Bos taurus PSMF1 (Proteasome inhibitor PI31 subunit)

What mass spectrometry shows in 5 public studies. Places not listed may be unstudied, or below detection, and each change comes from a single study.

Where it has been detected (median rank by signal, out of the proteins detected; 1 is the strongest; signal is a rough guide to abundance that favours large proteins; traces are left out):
• submandibular gland [rank 1600 of 3100 (1 study)]
• soft palate epithelial cells (Bos taurus with Foot-and-mouth disease virus) [rank 1500 of 2400 (1 study)]
• MDBK cells (Bos taurus with Caprine alphaherpesvirus 1) [rank 1800 of 3100 (1 study)]
• anterior pituitary [rank 2100 of 3800 (1 study)]
• MDBK cells [rank 2000 of 3100 (1 study)]

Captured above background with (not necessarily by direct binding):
• anti-alpha4s pull-down vs OX8 control antibody pull-down — immunoprecipitates from bovine testis — 49× (n=4)